**Gallus gallus LOC769000 (Mothers against decapentaplegic homolog)**

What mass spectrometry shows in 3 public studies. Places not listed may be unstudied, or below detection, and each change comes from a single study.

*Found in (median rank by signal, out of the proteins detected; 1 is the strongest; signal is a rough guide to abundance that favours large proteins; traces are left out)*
  chondrogenic micromass culture — #1600 of 5900 (1 study)
  brain — #1900 of 6300 (1 study)
  liver — #3400 of 5300 (1 study)

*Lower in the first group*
  day 15 vs day 1 of chondrogenic culture, in chondrogenic micromass cultures from chicken embryonic limb bud chondroprogenitor cells: 4.8-fold (n=3)
  day 6 vs day 1 of chondrogenic culture, in chondrogenic micromass cultures from chicken embryonic limb bud chondroprogenitor cells: 2.5-fold (n=3)